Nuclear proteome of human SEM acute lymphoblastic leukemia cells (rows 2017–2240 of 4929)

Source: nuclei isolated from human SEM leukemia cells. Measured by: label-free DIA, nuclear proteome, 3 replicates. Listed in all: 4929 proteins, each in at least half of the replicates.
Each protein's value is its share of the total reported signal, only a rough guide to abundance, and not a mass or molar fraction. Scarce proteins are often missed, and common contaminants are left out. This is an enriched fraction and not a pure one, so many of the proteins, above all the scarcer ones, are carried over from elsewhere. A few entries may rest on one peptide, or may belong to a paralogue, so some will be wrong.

Gene name,Description,Abundance (ppm),Usual location
FKBP5,Peptidyl-prolyl cis-trans isomerase FKBP5,53,cytoplasm and nucleus
INTS7,Integrator complex subunit 7,53,nucleus and chromosome
ACSL3,Fatty acid CoA ligase Acsl3,53,mitochondrion and peroxisome
TMEM223,Transmembrane protein 223,53,mitochondrion
SEC31A,Protein transport protein Sec31A,53,cytoplasm and cytoplasmic vesicle
CLUH,Clustered mitochondria protein homolog,53,cytoplasm and cytoplasmic granule
SPATA5,,53,
CEP55,Centrosomal protein of 55 kDa,53,cytoplasm and cytoskeleton
RPS20,Small ribosomal subunit protein uS10,53,cytoplasm
MEPCE,7SK snRNA methylphosphate capping enzyme,53,nucleus
SMARCAD1,SWI/SNF-related matrix-associated actin-dependent regulator of chromatin subfamily A containing DEAD/H box 1,53,nucleus and chromosome
PARP9,Protein mono-ADP-ribosyltransferase PARP9,53,cytoplasm and cytosol
MYC,Myc proto-oncogene protein,52,nucleus and nucleoplasm
PPIP5K2,Inositol hexakisphosphate and diphosphoinositol-pentakisphosphate kinase 2,52,cytoplasm and cytosol
BOP1,Ribosome biogenesis protein BOP1,52,nucleus and nucleolus
WDR18,WD repeat-containing protein 18,52,nucleus and nucleolus
JUP,Junction plakoglobin,52,cell junction and adherens junction
PARL,"Presenilin-associated rhomboid-like protein, mitochondrial",52,mitochondrion and nucleus
ZNF830,Zinc finger protein 830,52,nucleus and chromosome
GNA13,Guanine nucleotide-binding protein subunit alpha-13,52,cell membrane and melanosome
NAP1L4,Nucleosome assembly protein 1-like 4,52,nucleus and cytoplasm
UBE2N,Ubiquitin-conjugating enzyme E2 N,52,nucleus and cytoplasm
PAXBP1,PAX3- and PAX7-binding protein 1,52,nucleus
KDM4B,Lysine-specific demethylase 4B,52,nucleus
WDR36,WD repeat-containing protein 36,52,nucleus and nucleolus
LSG1,Large subunit GTPase 1 homolog,52,cytoplasm and endoplasmic reticulum
MRPL21,Large ribosomal subunit protein bL21m,52,mitochondrion
PWWP3A,PWWP domain-containing DNA repair factor 3A,52,nucleus
SDAD1,Protein SDA1 homolog,52,nucleus and nucleolus
TMEM41B,Transmembrane protein 41B,51,endoplasmic reticulum and endomembrane system
SRP19,Signal recognition particle 19 kDa protein,51,cytoplasm and nucleus
ACADVL,"Very long-chain specific acyl-CoA dehydrogenase, mitochondrial",51,mitochondrion
KIAA2013,Uncharacterized protein KIAA2013,51,membrane
KMT2D,Histone-lysine N-methyltransferase 2D,51,nucleus
SCAMP3,Secretory carrier-associated membrane protein 3,51,membrane
MGMT,Methylated-DNA--protein-cysteine methyltransferase,51,nucleus
CCDC22,Coiled-coil domain-containing protein 22,51,endosome and cytoplasm
POLA2,DNA polymerase alpha subunit B,51,nucleus
NSRP1,Nuclear speckle splicing regulatory protein 1,51,nucleus
CPNE2,Copine-2,51,cytoplasm and nucleus
OAS2,2'-5'-oligoadenylate synthase 2,51,cytoplasm and perinuclear region
AGO2,Protein argonaute-2,51,cytoplasm and p-body
POGLUT1,Protein O-glucosyltransferase 1,51,endoplasmic reticulum
PRR3,Proline-rich protein 3,51,
TRMT1L,tRNA (guanine(27)-N(2))-dimethyltransferase,51,nucleus and nucleolus
CAMK2D,Calcium/calmodulin-dependent protein kinase type II subunit delta,51,cell membrane and sarcolemma
POLR1B,DNA-directed RNA polymerase I subunit RPA2,51,nucleus and nucleolus
SGF29,SAGA-associated factor 29,51,nucleus
PPP4C,Serine/threonine-protein phosphatase 4 catalytic subunit,51,cytoplasm and nucleus
RRP1,Ribosomal RNA processing protein 1 homolog A,51,nucleus and nucleolus
EHD1,EH domain-containing protein 1,51,recycling endosome membrane and early endosome membrane
CNOT9,CCR4-NOT transcription complex subunit 9,51,nucleus and cytoplasm
TRAK2,Trafficking kinesin-binding protein 2,51,cytoplasm and early endosome
ABHD10,"Palmitoyl-protein thioesterase ABHD10, mitochondrial",51,mitochondrion
CD44,CD44 antigen,51,cell membrane and cell projection
ZMYM2,Zinc finger MYM-type protein 2,50,nucleus
MED22,Mediator of RNA polymerase II transcription subunit 22,50,nucleus
CCNH,Cyclin-H,50,nucleus
NME6,Nucleoside diphosphate kinase 6,50,
POLR1E,DNA-directed RNA polymerase I subunit RPA49,50,nucleus and nucleolus
ZC4H2,Zinc finger C4H2 domain-containing protein,50,cytoplasm and nucleus
INO80,Chromatin-remodeling ATPase INO80,50,cytoplasm and nucleus
PAXIP1,PAX-interacting protein 1,50,nucleus and chromosome
DDX50,ATP-dependent RNA helicase DDX50,50,nucleus and nucleolus
NXF1,Nuclear RNA export factor 1,50,nucleus and nucleoplasm
ARIH1,E3 ubiquitin-protein ligase ARIH1,50,cytoplasm and nucleus
MAVS,Mitochondrial antiviral-signaling protein,50,mitochondrion and peroxisome
DPYSL2,Dihydropyrimidinase-related protein 2,50,cytoplasm and cytosol
NT5DC2,5'-nucleotidase domain-containing protein 2,50,cytoplasm
SNX27,Sorting nexin-27,50,early endosome membrane and cytoplasm
ZZZ3,ZZ-type zinc finger-containing protein 3,50,nucleus
KMT2B,Histone-lysine N-methyltransferase 2B,50,nucleus
TAGLN2,Transgelin-2,50,
GATAD1,GATA zinc finger domain-containing protein 1,50,nucleus
TM9SF3,Transmembrane 9 superfamily member 3,50,membrane
TBK1,Serine/threonine-protein kinase TBK1,50,cytoplasm
BDH1,"D-beta-hydroxybutyrate dehydrogenase, mitochondrial",50,mitochondrion
PSMC1,26S proteasome regulatory subunit 4,50,cytoplasm and nucleus
MRPS18B,Small ribosomal subunit protein mS40,50,mitochondrion
CHD9,Chromodomain-helicase-DNA-binding protein 9,50,cytoplasm and nucleus
PSMB5,Proteasome subunit beta type-5,50,cytoplasm and nucleus
SKP2,S-phase kinase-associated protein 2,50,cytoplasm and nucleus
EIF1AX,"Eukaryotic translation initiation factor 1A, X-chromosomal",50,cytoplasm
MYSM1,Deubiquitinase MYSM1,50,nucleus and cytoplasm
PRKRA,Interferon-inducible double-stranded RNA-dependent protein kinase activator A,49,cytoplasm and perinuclear region
CDC45,Cell division control protein 45 homolog,49,nucleus and chromosome
CCDC134,Coiled-coil domain-containing protein 134,49,endoplasmic reticulum and secreted
UTP25,U3 small nucleolar RNA-associated protein 25 homolog,49,nucleus and nucleolus
SCYL2,SCY1-like protein 2,49,cytoplasmic vesicle and clathrin-coated vesicle
PELO,Protein pelota homolog,49,cytoplasm
RRM2,Ribonucleoside-diphosphate reductase subunit M2,49,cytoplasm and nucleus
UBXN7,UBX domain-containing protein 7,49,nucleus
VPS16,Vacuolar protein sorting-associated protein 16 homolog,49,late endosome membrane and lysosome
FOXP4,Forkhead box protein P4,49,nucleus
ARPP19,cAMP-regulated phosphoprotein 19,49,cytoplasm
TAOK2,Serine/threonine-protein kinase TAO2,49,cytoplasmic vesicle membrane and cytoplasm
FAR1,Fatty acyl-CoA reductase 1,49,peroxisome
MRM3,"rRNA methyltransferase 3, mitochondrial",49,mitochondrion
NUP35,Nucleoporin NUP35,49,nucleus and nuclear pore complex
DGKZ,Diacylglycerol kinase zeta,49,nucleus and cytoplasm
ARHGAP9,Rho GTPase-activating protein 9,49,
SMAD2,Mothers against decapentaplegic homolog 2,49,cytoplasm and nucleus
SNRPB,Small nuclear ribonucleoprotein-associated proteins B and B',49,cytoplasm and cytosol
CHTF18,Chromosome transmission fidelity protein 18 homolog,49,nucleus
NAA35,"N-alpha-acetyltransferase 35, NatC auxiliary subunit",49,cytoplasm
NUP88,Nuclear pore complex protein Nup88,49,nucleus and nuclear pore complex
PDCD4,Programmed cell death protein 4,49,nucleus and cytoplasm
ENY2,Transcription and mRNA export factor ENY2,49,nucleus and nucleoplasm
ZBTB7A,Zinc finger and BTB domain-containing protein 7A,49,nucleus
TRIP12,E3 ubiquitin-protein ligase TRIP12,49,nucleus and nucleoplasm
FOSL2,Fos-related antigen 2,49,nucleus
MRPS28,Small ribosomal subunit protein bS1m,48,mitochondrion
LPP,Lipoma-preferred partner,48,nucleus and cytoplasm
IKBIP,Inhibitor of nuclear factor kappa-B kinase-interacting protein,48,endoplasmic reticulum
NLRX1,NLR family member X1,48,mitochondrion
ATP6V1B2,"V-type proton ATPase subunit B, brain isoform",48,apical cell membrane and melanosome
CWF19L1,CWF19-like protein 1,48,
SLC27A2,Long-chain fatty acid transport protein 2,48,endoplasmic reticulum and peroxisome
SAMD1,Sterile alpha motif domain-containing protein 1,48,nucleus and chromosome
APOBEC3G,DNA dC->dU-editing enzyme APOBEC-3G,48,cytoplasm and nucleus
TEX10,Testis-expressed protein 10,48,nucleus and nucleoplasm
TAF2,Transcription initiation factor TFIID subunit 2,48,nucleus
ARF6,ADP-ribosylation factor 6,48,cytoplasm and cytosol
PARP14,Protein mono-ADP-ribosyltransferase PARP14,48,nucleus and cytoplasm
GSK3B,Glycogen synthase kinase-3 beta,48,cytoplasm and nucleus
TOMM40L,Mitochondrial import receptor subunit TOM40B,48,mitochondrion
RAB8B,Ras-related protein Rab-8B,48,cell membrane and cytoplasmic vesicle
SACM1L,Phosphatidylinositol-3-phosphatase SAC1,48,endoplasmic reticulum and Golgi
PIK3R1,Phosphatidylinositol 3-kinase regulatory subunit alpha,48,
OXSR1,Serine/threonine-protein kinase OSR1,48,cytoplasm
NUDC,Nuclear migration protein nudC,48,cytoplasm and cytoskeleton
RPS15,Small ribosomal subunit protein uS19,48,cytoplasm
TMEM97,Sigma intracellular receptor 2,47,rough endoplasmic reticulum membrane and nucleus
INTS2,Integrator complex subunit 2,47,nucleus and cytoplasm
PIGU,GPI-anchor transamidase component PIGU,47,endoplasmic reticulum
PRC1,Protein regulator of cytokinesis 1,47,nucleus and cytoplasm
RPL28,Large ribosomal subunit protein eL28,47,cytoplasm
FMNL1,Formin-like protein 1,47,cytoplasm and cell membrane
DYNC1LI2,Cytoplasmic dynein 1 light intermediate chain 2,47,cytoplasm and cytoskeleton
NIN,Ninein,47,cytoplasm and cytoskeleton
ATXN2,Ataxin-2,47,cytoplasm
TWF2,Twinfilin-2,47,cytoplasm and cytoskeleton
YTHDF1,YTH domain-containing family protein 1,47,cytoplasm and p-body
CBX2,Chromobox protein homolog 2,47,nucleus and chromosome
CDC20,Cell division cycle protein 20 homolog,47,cytoplasm and cytoskeleton
RFLNB,Refilin-B,47,cytoplasm and cytoskeleton
WARS2,"Tryptophan--tRNA ligase, mitochondrial",47,mitochondrion
TMED4,Transmembrane emp24 domain-containing protein 4,47,endoplasmic reticulum
ZMPSTE24,CAAX prenyl protease 1 homolog,47,endoplasmic reticulum and nucleus
CTNND1,Catenin delta-1,47,cell junction and adherens junction
SURF4,Surfeit locus protein 4,47,endoplasmic reticulum and Golgi
CDK11B,Cyclin-dependent kinase 11B,47,cytoplasm and nucleus
C9orf78,Splicing factor C9orf78,47,nucleus and chromosome
RPL11,Large ribosomal subunit protein uL5,47,nucleus and nucleolus
EIF2B3,Translation initiation factor eIF2B subunit gamma,47,cytoplasm and cytosol
FAM20B,Glycosaminoglycan xylosylkinase,47,Golgi
PRIM1,DNA primase small subunit,47,
TMEM35B,Transmembrane protein 35B,47,membrane
NDC80,Kinetochore protein NDC80 homolog,47,nucleus and chromosome
ABI2,Abl interactor 2,47,cytoplasm and nucleus
LARP4,La-related protein 4,47,cytoplasm and stress granule
RSL1D1,Ribosomal L1 domain-containing protein 1,47,nucleus and nucleolus
LGALS1,Galectin-1,47,secreted and extracellular space
PSMA6,Proteasome subunit alpha type-6,47,cytoplasm and nucleus
NAA20,N-alpha-acetyltransferase 20,47,cytoplasm and nucleus
SFXN4,Sideroflexin-4,46,mitochondrion
EGLN1,Egl nine homolog 1,46,cytoplasm and nucleus
SFSWAP,"Splicing factor, suppressor of white-apricot homolog",46,nucleus
MZT2B,Mitotic-spindle organizing protein 2B,46,cytoplasm and cytoskeleton
PHF3,PHD finger protein 3,46,
VPS45,Vacuolar protein sorting-associated protein 45,46,Golgi and endosome membrane
DGKE,Diacylglycerol kinase epsilon,46,membrane and cytoplasm
POLRMT,"DNA-directed RNA polymerase, mitochondrial",46,mitochondrion
H1-4,Histone H1.4,46,nucleus and chromosome
UNC13B,Protein unc-13 homolog B,46,cytoplasm and membrane
CDC26,Anaphase-promoting complex subunit CDC26,46,nucleus
CUL2,Cullin-2,46,nucleus
KDM1B,Lysine-specific histone demethylase 2,46,nucleus and chromosome
MRPL4,Large ribosomal subunit protein uL4m,46,mitochondrion
LAS1L,Ribosomal biogenesis protein LAS1L,46,nucleus and nucleolus
VIRMA,Protein virilizer homolog,46,nucleus and nucleoplasm
RASAL3,RAS protein activator like-3,46,cytoplasm and cell cortex
MBD4,Methyl-CpG-binding domain protein 4,46,nucleus
TRAPPC3,Trafficking protein particle complex subunit 3,46,Golgi and endoplasmic reticulum
HDAC3,Histone deacetylase 3,46,nucleus and chromosome
CLASRP,CLK4-associating serine/arginine rich protein,46,nucleus
CAST,Calpastatin,46,
SPTBN2,"Spectrin beta chain, non-erythrocytic 2",46,cytoplasm and cytoskeleton
LCP1,Plastin-2,46,cytoplasm and cytoskeleton
SPI1,Transcription factor PU.1,45,nucleus
PRORP,Mitochondrial ribonuclease P catalytic subunit,45,mitochondrion
ELF2,ETS-related transcription factor Elf-2,45,nucleus
FAM76B,Protein FAM76B,45,nucleus
RBM4,RNA-binding protein 4,45,nucleus and nucleolus
C8orf33,UPF0488 protein C8orf33,45,
ZBTB10,Zinc finger and BTB domain-containing protein 10,45,nucleus
CDK14,Cyclin-dependent kinase 14,45,cell membrane and cytoplasm
BRCA1,Breast cancer type 1 susceptibility protein,45,nucleus and chromosome
INTS9,Integrator complex subunit 9,45,nucleus and cytoplasm
RTCA,RNA 3'-terminal phosphate cyclase,45,nucleus and nucleoplasm
UBN1,Ubinuclein-1,45,nucleus and nucleoplasm
TUBGCP2,Gamma-tubulin complex component 2,45,cytoplasm and cytoskeleton
RRP1B,Ribosomal RNA processing protein 1 homolog B,45,nucleus and nucleolus
MAN2A1,Alpha-mannosidase 2,45,Golgi
LMAN1,Protein ERGIC-53,45,endoplasmic reticulum and Golgi
STX5,Syntaxin-5,45,endoplasmic reticulum and Golgi
TCF20,Transcription factor 20,45,nucleus
CNPY3,Protein canopy homolog 3,45,endoplasmic reticulum
SIN3B,Paired amphipathic helix protein Sin3b,45,nucleus
ZNF428,Zinc finger protein 428,45,
MORF4L2,Mortality factor 4-like protein 2,45,nucleus
AFDN,Afadin,45,cell junction and adherens junction
DHX38,Pre-mRNA-splicing factor ATP-dependent RNA helicase PRP16,45,nucleus
FASN,Fatty acid synthase,45,cytoplasm and melanosome
PFDN2,Prefoldin subunit 2,45,nucleus and cytoplasm
C10orf67,"Uncharacterized protein C10orf67, mitochondrial",45,mitochondrion
ATP2C1,Calcium-transporting ATPase type 2C member 1,45,Golgi
KDM2B,Lysine-specific demethylase 2B,45,nucleus and nucleolus
XPO5,Exportin-5,45,nucleus and cytoplasm
GOLGA2,Golgin subfamily A member 2,45,Golgi and endoplasmic reticulum
YEATS2,YEATS domain-containing protein 2,44,nucleus
MCRIP1,Mapk-regulated corepressor-interacting protein 1,44,nucleus and cytoplasm
NSFL1C,NSFL1 cofactor p47,44,nucleus and Golgi
RPS23,Small ribosomal subunit protein uS12,44,cytoplasm and cytosol